Mus musculus Psmd8 (26S proteasome non-ATPase regulatory subunit 8) (entries 1 to 196 of 393)

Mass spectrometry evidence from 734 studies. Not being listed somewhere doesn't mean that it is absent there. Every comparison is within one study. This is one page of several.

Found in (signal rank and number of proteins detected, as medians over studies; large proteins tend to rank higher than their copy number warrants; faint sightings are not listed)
- pluripotent stem cells: #92 of 7000 (1 study)
- primary neurons: #220 of 9200 (1 study)
- BMA3.1A7 cells: #460 of 5500 (1 study)
- saliva: #340 of 2700 (1 study)
- nucleus pulposus: #420 of 4300 (1 study)
- mini-oocytes: #520 of 6000 (1 study)
- activated splenocytes: #490 of 5000 (1 study)
- J774A.1 cells: #540 of 5900 (1 study)
- spinal cord neural stem cells: #520 of 5400 (1 study)
- MEF cells: #520 of 5100 (1 study)
- neural stem cells: #470 of 4000 (3 studies, 270 to 1300)
- iKras PDAC cells: #540 of 5100 (1 study)
- head: #570 of 5800 (1 study)
- neuroblastoma tumor: #690 of 8200 (2 studies, 130 to 1200)
- pancreatic epithelial cells: #570 of 5400 (1 study)
- immortalized macrophages: #550 of 4900 (1 study)
- immortalized bone marrow-derived macrophages: #560 of 5100 (3 studies, 560 to 1000)
- neocortex: #580 of 5100 (1 study)
- C2C12 cells: #620 of 6100 (2 studies, 430 to 820)
- activated T cells: #390 of 2300 (1 study)
- activated B cells: #740 of 7800 (2 studies, 700 to 770)
- inhibitory forebrain neurons: #520 of 3800 (1 study)
- hepatoma cells: #810 of 8600 (1 study)
- calvaria: #590 of 4600 (1 study)
- cortical thymic epithelial cells: #500 of 2900 (1 study)
- forearm bone: #750 of 6400 (1 study)
- preosteoclasts: #700 of 5600 (1 study)
- neural progenitor cells: #460 of 2400 (3 studies, 350 to 660)
- C2C12 myotubes: #590 of 3700 (4 studies, 170 to 1100)
- tenocytes: #790 of 6200 (1 study)
- lens: #560 of 3100 (2 studies, 520 to 590)
- sperm: #650 of 4200 (3 studies, 380 to 1100)
- somites: #880 of 7500 (1 study)
- skin fibroblasts: #740 of 5400 (1 study)
- BV-2 cells: #800 of 6000 (5 studies, 530 to 1100)
- pelvis: #810 of 6100 (1 study)
- forebrain excitatory neurons: #710 of 4700 (1 study)
- LM3 cells: #790 of 5800 (1 study)
- anterior presomitic mesoderm: #920 of 7500 (1 study)
- NIH-3T3 cells: #710 of 4600 (8 studies, middle half 670 to 880)
- embryonic cerebral cortex: #830 of 6200 (2 studies, 770 to 900)
- tail tendon: #520 of 2300 (1 study)
- hematopoietic progenitor cells: #870 of 6600 (1 study)
- hippocampal neurons: #920 of 7300 (2 studies, 460 to 1400)
- leukemia stem cells: #840 of 6100 (2 studies, 590 to 1100)
- CD8+ T cells: #880 of 6600 (13 studies, middle half 840 to 1100)
- cardiac outflow tract: #860 of 6200 (1 study)
- femur: #860 of 6200 (1 study)
- embryonic stem cells: #760 of 4900 (26 studies, middle half 590 to 1100)
- round spermatids: #860 of 6100 (2 studies, 820 to 890)
- thymus: #970 of 7800 (3 studies, 700 to 1400)
- cytotoxic T cells: #890 of 6600 (5 studies, 740 to 970)
- GT1-7 cells: #670 of 3700 (1 study)
- small cell lung cancer cells: #830 of 5700 (1 study)
- AML12 cells: #710 of 4100 (3 studies, 550 to 920)
- blastocyst: #720 of 4200 (5 studies, 630 to 940)
- Hepa 1-6 cells: #870 of 6100 (2 studies, 690 to 1000)
- spinal cord macrophages: #1000 of 8400 (1 study)
- cultured hippocampal neurons: #750 of 4400 (1 study)
- gastruloids: #800 of 5000 (1 study)
- adipose tissue: #920 of 6500 (1 study)
- posterior presomitic mesoderm: #980 of 7400 (1 study)
- lung adenocarcinoma cells: #860 of 5500 (1 study)
- rectus femoris muscle: #610 of 2700 (1 study)
- IMG microglial cells: #1000 of 7700 (2 studies, 870 to 1200)
- lens fiber cells: #570 of 2300 (1 study)
- muscle stem cells: #920 of 5900 (2 studies, 810 to 1000)
- bEnd.3 cells: #880 of 5300 (2 studies)
- T-cell blasts: #780 of 4100 (1 study)
- B16 cells: #920 of 5600 (1 study)
- CD4+ T cells: #970 of 6100 (9 studies, middle half 880 to 1200)
- LLC cells: #920 of 5500 (1 study)
- colon (Mus musculus with Citrobacter rodentium): #860 of 4700 (1 study)
- cultured microglia: #1000 of 7000 (1 study)
- spermatocytes: #1000 of 7000 (1 study)
- cortical neurons: #880 of 4900 (9 studies, middle half 770 to 1400)
- T cells: #910 of 5100 (4 studies, 710 to 1100)
- reticulocytes: #570 of 2000 (1 study)
- MPC3 cells: #640 of 2500 (1 study)
- pancreatic islets: #970 of 5700 (6 studies, 820 to 2200)
- MII oocytes: #930 of 5200 (3 studies, 870 to 1000)
- blood basophils: #780 of 3700 (1 study)
- lung tumor: #910 of 5000 (2 studies, 560 to 1300)
- KPK cells: #780 of 3700 (1 study)
- microglia: #970 of 5600 (10 studies, middle half 920 to 1600)
- spleen T cells: #760 of 3300 (1 study)
- ovary: #1100 of 6900 (2 studies, 670 to 1500)
- testis: #980 of 5500 (8 studies, middle half 790 to 1100)
- blood progenitor cells: #1200 of 8300 (1 study)
- γδT17 cells: #1000 of 6100 (1 study)
- back skin: #800 of 3600 (1 study)
- embryo head: #1200 of 7400 (1 study)
- RAW264.7 cells: #970 of 5100 (4 studies, 720 to 1300)
- extensor digitorum longus muscle: #790 of 3400 (2 studies, 710 to 870)
- kidney medullary cells: #890 of 4200 (1 study)
- liver sinusoidal endothelial cells: #1100 of 6500 (1 study)
- Ba/F3 cells: #970 of 4900 (3 studies, 630 to 1100)
- morula: #790 of 3300 (3 studies, 710 to 880)
- calvarial osteoblasts: #960 of 4800 (1 study)
- CGR8 cells: #1100 of 6000 (1 study)
- Th17 cells: #950 of 4600 (2 studies, 540 to 1400)
- bone marrow-derived macrophages: #1000 of 5100 (11 studies, middle half 690 to 1300)
- skin: #730 of 2700 (3 studies, 590 to 1500)
- pre-B cells: #770 of 3000 (2 studies, 730 to 820)
- mammary tumor cells: #740 of 2800 (2 studies, 690 to 790)
- late 2-cell embryo: #1000 of 5200 (2 studies, 890 to 1200)
- lymph node T cells: #1200 of 7000 (1 study)
- mIMCD-3 cells: #1000 of 5100 (2 studies, 770 to 1300)
- subcutaneous adipose tissue: #1100 of 6200 (2 studies, 1000 to 1200)
- MutuDC cells: #1200 of 6400 (1 study)
- forepaw: #860 of 3500 (1 study)
- embryonic fibroblasts: #1000 of 4800 (26 studies, middle half 820 to 1200)
- bone marrow pro/pre-B cells: #940 of 4200 (1 study)
- nucleus accumbens: #1100 of 5400 (1 study)
- B16-F10 cells: #1300 of 7400 (1 study)
- soleus muscle: #960 of 4200 (7 studies, 700 to 1100)
- retinal progenitor cells: #1000 of 4700 (1 study)
- 8-cell embryo: #930 of 3900 (2 studies, 800 to 1100)
- NSC-34 cells: #1200 of 6300 (1 study)
- pericytes: #1100 of 5000 (1 study)
- AML cells: #1100 of 5600 (1 study)
- cortical cultures (Mus musculus with Human alphaherpesvirus 1): #960 of 4100 (1 study)
- lung fibroblasts: #1300 of 7100 (1 study)
- RAW264.7 cells (Mus musculus with Streptococcus suis): #810 of 2800 (1 study)
- submandibular gland: #950 of 3900 (1 study)
- bone marrow monocytes: #990 of 4100 (1 study)
- late 1-cell embryo: #1100 of 5200 (2 studies, 970 to 1300)
- Neuro-2a cells: #1100 of 5200 (4 studies, 880 to 1600)
- skeletal muscle fibers: #640 of 1700 (2 studies, 600 to 670)
- N9 microglia: #1200 of 6300 (1 study)
- alveolar macrophages: #1000 of 4000 (1 study)
- NCU10K cells: #950 of 3600 (1 study)
- peripheral nerve: #860 of 2900 (1 study)
- CLU177 cells: #1000 of 4100 (1 study)
- pancreatic cancer cells: #1300 of 7100 (1 study)
- preCFU-E bone marrow progenitors: #1100 of 4400 (1 study)
- heart left ventricle: #1000 of 4200 (5 studies, 640 to 1800)
- Hoxb8 progenitor cells: #1100 of 4800 (1 study)
- lung: #1200 of 5700 (19 studies, middle half 920 to 1700)
- paw skin: #1400 of 6900 (2 studies, 1200 to 1600)
- cortical astrocytes: #1300 of 6500 (1 study)
- visceral adipose tissue: #1300 of 6300 (2 studies, 1300 to 1400)
- fibroblasts: #1300 of 6400 (2 studies, 1200 to 1400)
- subcutaneous white adipose tissue: #1300 of 6100 (3 studies, 920 to 1800)
- intestine: #1400 of 7600 (3 studies, 1400 to 1900)
- reprogrammed hepatocytes: #1000 of 3800 (1 study)
- sublingual gland: #1000 of 3900 (1 study)
- ileum: #1300 of 6100 (1 study)
- cortical cultures: #870 of 2700 (2 studies, 740 to 1000)
- bone marrow stromal cells: #480 of 800 (1 study)
- brainstem: #1200 of 5000 (2 studies, 950 to 1400)
- stomach: #1500 of 7700 (3 studies, 790 to 1600)
- gastrocnemius muscle: #950 of 3100 (6 studies, 790 to 1100)
- CT26 cells: #800 of 2100 (1 study)
- 4-cell embryo: #1000 of 3600 (2 studies, 960 to 1100)
- cortico-hippocampal neurons: #1100 of 3800 (1 study)
- kidney glomerulus: #1600 of 8800 (1 study)
- spleen: #1400 of 6300 (12 studies, middle half 1100 to 1700)
- intestinal organoids: #1200 of 4600 (3 studies, 870 to 1400)
- lymph node fibroblastic reticular cells: #920 of 2800 (1 study)
- spermatogonia: #1400 of 5900 (2 studies, 1000 to 1700)
- alveolar type 2 cells: #1100 of 3700 (1 study)
- cortical projection neurons: #670 of 1400 (1 study)
- preMegE bone marrow progenitors: #1200 of 4200 (1 study)
- Hoxb8-derived macrophages: #1200 of 4300 (1 study)
- EpH4 cells: #760 of 1800 (1 study)
- distal colon: #1400 of 6000 (1 study)
- proximal colon: #1400 of 5900 (1 study)
- activated CD4+ T cells: #1200 of 4600 (2 studies, 930 to 1500)
- neural retina: #1400 of 6200 (2 studies, 810 to 2000)
- liver: #1300 of 4800 (85 studies, middle half 1100 to 1500)
- retina: #1200 of 4600 (8 studies, middle half 1200 to 1400)
- embryo: #1300 of 5400 (2 studies, 790 to 1900)
- pancreas: #1500 of 7000 (3 studies, 810 to 1800)
- granulosa cells: #1000 of 3200 (1 study)
- spleen B cells: #1400 of 5900 (2 studies, 1300 to 1500)
- muscle: #1100 of 3500 (3 studies, 530 to 1500)
- Hoxb8-derived neutrophils: #1200 of 3900 (1 study)
- Hoxb8-FL cells: #960 of 2600 (1 study)
- C2C12 myoblasts: #790 of 1700 (1 study)
- peritoneal exudate cells: #1300 of 4700 (1 study)
- thalamus: #1800 of 8800 (1 study)
- macrophages: #1400 of 5500 (2 studies, 1300 to 1600)
- Pfa1 cells: #1200 of 4100 (1 study)
- bone marrow: #1300 of 4400 (4 studies, 880 to 1600)
- blood plasma: #960 of 2400 (1 study)
- epididymal white adipose tissue: #1500 of 5500 (4 studies, 1000 to 2300)
- colon: #1200 of 3400 (11 studies, middle half 1100 to 1300)
- prostate: #1100 of 3100 (2 studies)
- germinal vesicle oocytes: #1200 of 3800 (2 studies, 800 to 1600)
- hippocampal CA pyramidal cell layer: #1200 of 3800 (1 study)
- gastric epithelial cells: #1300 of 4400 (1 study)
- splenic red pulp macrophages: #1600 of 6400 (1 study)
- osteoclasts: #1200 of 3400 (1 study)
- cardiomyocytes: #1200 of 3900 (2 studies, 1100 to 1400)
- heart: #1300 of 4000 (30 studies, middle half 1100 to 1500)